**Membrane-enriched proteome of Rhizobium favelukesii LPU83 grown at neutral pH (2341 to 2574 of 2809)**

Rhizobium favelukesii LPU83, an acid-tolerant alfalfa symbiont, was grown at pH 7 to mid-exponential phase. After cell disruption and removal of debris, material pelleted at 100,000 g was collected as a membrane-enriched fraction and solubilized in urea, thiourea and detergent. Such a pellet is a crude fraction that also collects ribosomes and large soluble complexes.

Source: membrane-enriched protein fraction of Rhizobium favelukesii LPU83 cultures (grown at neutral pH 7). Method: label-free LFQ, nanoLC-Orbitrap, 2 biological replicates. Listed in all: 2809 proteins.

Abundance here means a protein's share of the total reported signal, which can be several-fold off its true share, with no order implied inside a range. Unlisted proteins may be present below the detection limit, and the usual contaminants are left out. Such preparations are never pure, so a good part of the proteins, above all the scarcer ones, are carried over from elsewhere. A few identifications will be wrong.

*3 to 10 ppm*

| gene | accession | description |
| --- | --- | --- |
| appD | W6RJD7 | Dipeptide transport ATP-binding protein dppD |
| bepG | W6RPR9 | Efflux pump membrane transporter BepG |
| betI | W6RQV6 | HTH-type transcriptional regulator BetI |
| bioN | W6RDE6 | Putative ABC transporter ATP-binding protein BL0043 |
| bioY | W6R5Z1 | Putative biotin transporter bioY |
| cheY5 | W6RC53 | Chemotaxis protein cheY |
| chrB | W6RFF4 | Protein chrB |
| coxM | W6RFJ1 | Cytochrome c oxidase subunit II |
| creA | W6RDI1 | Protein creA |
| cspA3 | W6RWA7 | Cold shock-like protein cspG CPS-G |
| cyaB | W6RS29 | Cyclolysin secretion/processing ATP-binding protein CyaB |
| cysG | G3GMT6 | Uroporphyrin-III C-methyltransferase |
| cysW | W6RMK9 | Sulfate transport system permease protein CysW |
| dapA | W6RJL5 | Dihydrodipicolinate synthase |
| dapA7 | W6RAX1 | Dihydrodipicolinate synthase |
| fabG | W6RPV1 | 3-ketoacyl-ACP reductase |
| flhA | W6RCW7 | Flagellar biosynthesis protein flhA |
| gal | W6REJ0 | D-galactose 1-dehydrogenase |
| genX | W6REG8 | Lysyl-tRNA synthetase |
| grpE | W6R496 | Protein GrpE |
| gstA1 | W6RTD5 | Glutathione S-transferase |
| GYG2 | W6RDZ6 | Glycogenin-2 GN-2 |
| ilvE | W6R8X2 | Aminotransferase |
| kup3 | W6RM87 | Probable potassium transport system protein kup |
| LPU83_0125 | W6RNH9 | AsnC family transcriptional regulator |
| LPU83_0126 | W6R380 | Putative conserved protein |
| LPU83_0127 | W6RAS6 | Putative conserved protein |
| LPU83_0181 | W6RNM2 | Putative transcriptional regulator protein, LacI family |
| LPU83_0188 | W6RAX4 | Putative conserved protein |
| LPU83_0203 | W6R3G5 | Peptide ABC transporter substrate-binding protein |
| LPU83_0340 | W6RBE9 | Arsenate reductase protein |
| LPU83_0344 | W6R400 | LysR family transcriptional regulator |
| LPU83_0370 | W6RBI0 | Putative conserved protein |
| LPU83_0441 | W6R586 | Putative dehydrogenase protein |
| LPU83_0557 | W6R5K6 | Beta-mannosidase |
| LPU83_0563 | W6R776 | HTH-type transcriptional regulator ytlI |
| LPU83_0687 | W6R4X9 | HTH-type transcriptional repressor nsrR |
| LPU83_1047 | W6RDG3 | Putative N-acetyltransferase CML1 |
| LPU83_1091 | W6R640 | Na(+)/H(+) antiporter nhaA 1 Sodium/proton antiporter nhaA 1 |
| LPU83_1134 | W6RDN9 | Dipeptidyl peptidase 8 |
| LPU83_1220 | W6R7I3 | Uncharacterized protein |
| LPU83_1269 | W6RE67 | Two-component system, cell cycle sensor histidine kinase PleC |
| LPU83_1432 | W6R9P9 | LysR family transcriptional regulator |
| LPU83_1794 | W6R973 | Glycine betaine/proline transport system ATP-binding protein |
| LPU83_1914 | W6RB63 | Enoyl-CoA hydratase |
| LPU83_1920 | W6RTF4 | Putative conserved protein |
| LPU83_2656 | W6RHQ7 | Putative HTH-type transcriptional regulator ycfQ |
| LPU83_2657 | W6RBS5 | Putative MFS-type transporter ydeR |
| LPU83_2791 | W6RI67 | Mannose-6-phosphate isomerase |
| LPU83_2859 | W6RDY9 | GatB/YqeY domain-containing protein |
| LPU83_3168 | W6RIW9 | Bicarbonate transport system permease protein cmpB |
| LPU83_3240 | W6RF02 | Putative RuBisCO transcriptional regulator |
| LPU83_3244 | W6RDG7 | Multidrug resistance protein A |
| LPU83_3281 | W6RXI3 | Putative epoxide hydrolase protein |
| LPU83_3306 | W6RXK1 | Organic hydroperoxide resistance transcriptional regulator |
| LPU83_3457 | W6RXV8 | PIN domain-containing protein |
| LPU83_3488 | W6RCX9 | HTH-type transcriptional repressor acnR |
| LPU83_3651 | W6REK7 | FMN-dependent NADH-azoreductase 2 |
| LPU83_3884 | W6RGP8 | Putative transcriptional regulator protein |
| LPU83_3940 | W6RZ71 | Major facilitator superfamily MFS-1 |
| LPU83_3971 | W6RE97 | Putative conserved protein |
| LPU83_4029 | W6RFM7 | Putative oligopeptide ABC transporter, ATP-binding protein |
| LPU83_4150 | W6RFZ4 | 3-methylcrotonyl-CoA carboxylase |
| LPU83_pLPU83b_0168 | W6RMJ6 | Putative peptide ABC transporter ATP-binding protein y4tS |
| LPU83_pLPU83b_0183 | W6RMM0 | ATP-grasp domain-containing protein |
| LPU83_pLPU83c_0172 | W6RIP3 | Simple sugar transport system substrate-binding protein |
| LPU83_pLPU83c_0188 | W6RKA4 | Phosphate ABC transporter substrate-binding protein |
| LPU83_pLPU83c_0303 | W6RKM4 | Sensor protein fixL |
| LPU83_pLPU83c_0349 | W6S3I0 | Periplasmic protein |
| LPU83_pLPU83c_0522 | W6RJQ5 | Putative ABC transporter ATP-binding protein y4oS |
| LPU83_pLPU83c_0625 | W6RJ54 | Thioredoxin domain-containing protein |
| LPU83_pLPU83c_0684 | W6S4L8 | Transcriptional regulator |
| LPU83_pLPU83c_0745 | W6RJF7 | Putative HTH-type transcriptional regulator PYRAB04820 |
| LPU83_pLPU83d_0154 | W6RMS8 | Transcriptional regulator |
| LPU83_pLPU83d_0191 | W6RKB0 | Uncharacterized protein |
| LPU83_pLPU83d_0399 | W6RNI3 | Short-chain dehydrogenase/reductase SDR |
| LPU83_pLPU83d_0766 | W6S7F8 | Amino acid ABC transporter permease |
| LPU83_pLPU83d_0830 | W6RPU9 | Putative membrane protein |
| LPU83_pLPU83d_0832 | W6RM50 | Transmembrane protein |
| LPU83_pLPU83d_1227 | W6RND5 | Membrane protease subunit, stomatin/prohibitin |
| LPU83_pLPU83d_1535 | W6RRY1 | Putative D-isomer specific 2-hydroxyacid dehydrogenase family protein |
| LPU83_pLPU83d_1562 | W6RPH1 | 2,4-dihydroxyhept-2-ene-1,7-dioic acid aldolase |
| LPU83_pLPU83d_1784 | W6RR19 | Transcriptional regulator |
| lsrC | W6RC27 | Ribose transport system permease protein |
| ltrA | W6RRH0 | Putative HTH-type transcriptional regulator ltrA |
| mdmC | W6RDX3 | O-methyltransferase family 3 |
| mesJ | W6RFG9 | tRNA(Ile)-lysidine synthase |
| miaB | W6RBR9 | tRNA-2-methylthio-N(6)-dimethylallyladenosine synthase |
| mraY | W6RC14 | Phospho-N-acetylmuramoyl-pentapeptide-transferase |
| mutY | W6R8P7 | A/G-specific adenine glycosylase |
| nasT | W6RY08 | Transcriptional regulatory protein walR |
| ndk | W6REJ5 | Nucleoside diphosphate kinase |
| nrt | W6RD07 | Nitrate transport ATP-binding protein nrtC |
| nth | W6RER6 | Endonuclease III |
| phnN | W6RBA4 | Ribose 1,5-bisphosphate phosphokinase PhnN |
| potH | W6RCZ3 | Putrescine transport system permease protein potH |
| purE | W6RE53 | N5-carboxyaminoimidazole ribonucleotide mutase |
| qor1 | W6R8R6 | NAD(P)H quinone oxidoreductase, PIG3 family |
| str | W6RE14 | Aminoglycoside/hydroxyurea antibiotic resistance kinase |
| sufE | W6R7K0 | Putative sufE-like protein R01000 |
| thrB | W6RQQ4 | Homoserine kinase |
| ureG | W6RD87 | Urease accessory protein UreG |

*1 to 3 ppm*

| gene | accession | protein name |
| --- | --- | --- |
| arsR | W6RXY8 | Arsenical resistance operon repressor |
| c1 | W6RPT7 | LexA repressor |
| caiB | W6RDM5 | L-carnitine dehydratase/bile acid-inducible protein F |
| cheY1 | W6RQ40 | Phosphate regulon transcriptional regulatory protein phoB |
| CHSJ | W6R6J0 | Chalcone synthase |
| cycK | W6RRD1 | Cytochrome c-type biogenesis protein cycK |
| dapA1 | W6RNE2 | Dihydrodipicolinate synthase |
| dapA9 | W6RFM2 | Dihydrodipicolinate synthase |
| FMO2 | W6RDX9 | Flavin-containing monooxygenase FMO |
| glnT | W6S4M7 | Glutamine synthetase |
| gloA1 | W6RSS5 | Methylmalonyl-CoA epimerase |
| goxB | W6RCW1 | Oxidoreductase |
| hipO1 | W6RJH0 | Hippurate hydrolase |
| hmuP | W6REQ7 | Hemin transport system, hemin uptake protein |
| iolD | W6R9E1 | 3D-(3,5/4)-trihydroxycyclohexane-1,2-dione hydrolase |
| LPU83_0045 | W6RNC8 | Putative transmembrane protein |
| LPU83_0095 | W6RNF9 | Putative LacI family transcription regulator |
| LPU83_0112 | W6RAR9 | Putative ABC transporter, permease protein |
| LPU83_0157 | W6R3B5 | Transcriptional regulator |
| LPU83_0184 | W6R4H7 | Putative transcriptional regulator protein |
| LPU83_0227 | W6RNQ7 | Putative conserved protein |
| LPU83_0406 | W6R552 | Putative conserved protein |
| LPU83_0559 | W6RPH8 | Putative osmoprotectant uptake system permease protein yehW |
| LPU83_0663 | W6RCB9 | Uncharacterized protein |
| LPU83_0689 | W6R5Y3 | D-amino-acid dehydrogenase |
| LPU83_0817 | W6R807 | Transcriptional regulatory protein yycF |
| LPU83_0852 | W6R832 | Putative HTH-type transcriptional regulatory protein PF1851 |
| LPU83_0897 | W6RD23 | Hydroxyacylglutathione hydrolase |
| LPU83_0906 | W6R5N5 | YjiS-like domain-containing protein |
| LPU83_1010 | W6RQK4 | DUF1217 domain-containing protein |
| LPU83_1037 | W6RDF3 | Uncharacterized protein |
| LPU83_1126 | W6R8S1 | Glucitol operon repressor |
| LPU83_1130 | W6R795 | HTH-type transcriptional activator ampR |
| LPU83_1216 | W6R910 | VOC domain-containing protein |
| LPU83_1550 | W6R7F4 | Lipoprotein |
| LPU83_1923 | W6R9I7 | Putative conserved protein |
| LPU83_1932 | W6RFX9 | Putative conserved protein |
| LPU83_2003 | W6RBG0 | Putative conserved protein |
| LPU83_2038 | W6RBJ2 | Oxidoreductase domain-containing protein |
| LPU83_2047 | W6R9V9 | 3-ketoacyl-(Acyl-carrier-protein) reductase |
| LPU83_2074 | W6RTU4 | Dimethylglycine dehydrogenase |
| LPU83_2116 | W6RGD6 | Chloride channel protein |
| LPU83_2195 | W6R997 | Two-component sensor histidine kinase |
| LPU83_2204 | W6RU80 | 6-phosphogluconate dehydrogenase NAD-binding |
| LPU83_2222 | W6RAE2 | Amino acid ABC transporter permease |
| LPU83_2225 | W6R9D5 | Putative OmpA/MotB domain protein |
| LPU83_2234 | W6RUA3 | MarR family transcriptional regulator |
| LPU83_2235 | W6R9E6 | Abhydrolase domain-containing protein 12B |
| LPU83_2320 | W6R9S4 | VWA domain-containing protein |
| LPU83_2324 | W6RUL6 | TfoX N-terminal domain-containing protein |
| LPU83_2362 | W6RB13 | Stage IV sporulation protein FB |
| LPU83_2369 | W6RUQ5 | HTH-type transcriptional repressor purR Purine nucleotide synthesis repressor |
| LPU83_2398 | W6RB43 | Iron sulfur cluster assembly protein 1, mitochondrial Iron sulfur cluster scaffold protein 1 |
| LPU83_2400 | W6RUS8 | DUF1697 domain-containing protein |
| LPU83_2503 | W6RA77 | Insertion element IS402-like domain-containing protein |
| LPU83_2536 | G3GMT7 | Uroporphyrin-III C-methyltransferase |
| LPU83_3002 | W6RIJ6 | Alpha/beta hydrolase fold-3 domain protein |
| LPU83_3033 | W6RCU8 | Transcriptional regulator, LysR family |
| LPU83_3050 | W6RWP7 | Two-component sensor histidine kinase/response regulator hybrid protein |
| LPU83_3096 | W6RWU4 | Diguanylate cyclase/phosphodiesterase with PAS/PAC sensor(S) |
| LPU83_3138 | W6RIU2 | Hemoglobin-like protein yjbI Truncated BHb |
| LPU83_3183 | W6RIY0 | DUF2147 domain-containing protein |
| LPU83_3184 | W6RDA0 | MscS family inner membrane protein ynaI |
| LPU83_3226 | W6RX97 | Putative ring-cleaving dioxygenase mhqO |
| LPU83_3262 | W6RC95 | FMNH2-dependent monooxygenase protein |
| LPU83_3287 | W6RCE9 | Putative HTH-type transcriptional regulator yafC |
| LPU83_3365 | W6RFC3 | Putative transporter yfbS |
| LPU83_3385 | W6RFD9 | Putative signaling protein CC_0091 |
| LPU83_3479 | W6RJR2 | Regulator of CtrA degradation |
| LPU83_3567 | W6RY47 | Monophosphatase protein |
| LPU83_3623 | W6RYA0 | Omega-6 fatty acid desaturase (Delta-12 desaturase) |
| LPU83_3655 | W6RK80 | Putative ABC transporter ATP-binding protein MA_1747 |
| LPU83_3691 | W6REQ2 | ABC transporter domain-containing protein |
| LPU83_3882 | W6RKV3 | Putative outer membrane protein |
| LPU83_3951 | W6RE77 | Putative transmembrane efflux protein |
| LPU83_4093 | W6RLA9 | Major facilitator superfamily MFS_1 |
| LPU83_4100 | W6RH82 | Putative transcriptional regulator protein, LuxR family |
| LPU83_4147 | W6RZT4 | Methylglutaconyl-CoA hydratase |
| LPU83_pLPU83a_0004 | V5RFT3 | Uncharacterized protein |
| LPU83_pLPU83a_0013 | W6RG77 | ABC-type uncharacterized transport system, periplasmic component |
| LPU83_pLPU83b_0016 | W6S0L1 | Adenylating enzyme cmlK |
| LPU83_pLPU83b_0032 | W6RFL0 | Response regulator with CheY-like receiver domain and winged-helix DNA-binding domain |
| LPU83_pLPU83b_0306 | W6RHK3 | NERD domain-containing protein |
| LPU83_pLPU83b_0471 | W6RI10 | DUF1778 domain-containing protein |
| LPU83_pLPU83c_0142 | W6RIM0 | FAD-dependent oxidoreductase |
| LPU83_pLPU83c_0214 | W6S316 | ABC transporter related |
| LPU83_pLPU83c_0269 | W6S381 | LysR family transcriptional regulator |
| LPU83_pLPU83c_0316 | W6RPV0 | Aldo/keto reductase |
| LPU83_pLPU83c_0339 | W6S3G4 | Autoinducer 2 sensor kinase/phosphatase luxQ |
| LPU83_pLPU83c_0356 | W6RQ01 | Putative oxidoreductase yoxD |
| LPU83_pLPU83c_0726 | W6RR03 | Secreted protein |
| LPU83_pLPU83c_0735 | W6RJF3 | Short chain dehydrogenase |
| LPU83_pLPU83d_0039 | W6RMG0 | Transcriptional regulator |
| LPU83_pLPU83d_0040 | W6S563 | Transcriptional regulator |
| LPU83_pLPU83d_0145 | W6S5J9 | ABC-type multidrug transport system, ATPase and permease component |
| LPU83_pLPU83d_0180 | W6S5M5 | Putative sugar epimerase |
| LPU83_pLPU83d_0194 | W6RMW5 | RNA polymerase sigma factor, sigma-70 family |
| LPU83_pLPU83d_0298 | W6RLH8 | Signal transduction histidine kinase regulating C4-dicarboxylate transport system |
| LPU83_pLPU83d_0309 | W6RN96 | Two component sensor-kinase |
| LPU83_pLPU83d_0390 | W6S681 | Nucleoside kinase |
| LPU83_pLPU83d_0405 | W6S697 | Questin oxidase family protein |
| LPU83_pLPU83d_0562 | W6RT56 | Amino acid ABC transporter |
| LPU83_pLPU83d_0565 | W6S6Y6 | GntR family transcriptional regulator with aminotransferase domain |
| LPU83_pLPU83d_0591 | W6RLI9 | Major facilitator superfamily (MFS) profile domain-containing protein |
| LPU83_pLPU83d_0771 | W6S7G5 | GntR family transcriptional regulator |
| LPU83_pLPU83d_0783 | W6RTS9 | DNA-binding domain-containing protein, AraC-type |
| LPU83_pLPU83d_0900 | W6RQ08 | Histidine kinase |
| LPU83_pLPU83d_1315 | W6RRA9 | AsnC family transcriptional regulator |
| LPU83_pLPU83d_1426 | W6S9K5 | Putative ErfK/YbiS/YhnG family protein |
| LPU83_pLPU83d_1740 | W6RSI5 | Coenzyme F420-dependent NADP oxidoreductase |
| LPU83_pLPU83d_1742 | W6RPY6 | Uncharacterized protein |
| LPU83_pLPU83d_1805 | W6RSN6 | Transcriptional regulator |
| LPU83_pLPU83d_1932 | W6RQI1 | Transcriptional regulator/sugar kinase |
| mgsA | W6RNU8 | Methylglyoxal synthase |
| mocA1 | W6RHP2 | Aldo/keto reductase |
| motC | W6R5F0 | Chemotaxis protein motC Motility protein C |
| mutT | W6RKP2 | NTP pyrophosphohydrolase protein |
| nrd3 | W6RHD5 | Nitrilotriacetate monooxygenase component A |
| occM3 | W6RQ51 | Octopine transport system permease protein occM |
| orf29 | W6RLA2 | Plasmid pRiA4b Orf3-like domain-containing protein |
| parA1 | W6RW14 | Protein parA |
| pit3 | W6RQD0 | Putative phosphate permease HP_1491 |
| pstS | W6RPQ4 | Phosphate-binding protein pstS PBP |
| rmlC | W6RAQ8 | Putative dTDP-4-dehydrorhamnose 3,5-epimerase protein |
| rnd1 | W6RNK6 | RNAse D protein |
| rosR | W6RDZ8 | Transcriptional regulatory protein rosR Nodulation competitiveness determinant |
| rpoH3 | W6RL84 | RNA polymerase sigma factor |
| spsF | W6RFB4 | Uncharacterized protein |
| thiC | W6REF2 | Phosphomethylpyrimidine synthase |
| ugpC7 | W6RW67 | sn-glycerol-3-phosphate import ATP-binding protein UgpC |
| uppP | W6RBJ0 | Undecaprenyl-diphosphatase |
| yggE | W6RI70 | Uncharacterized protein |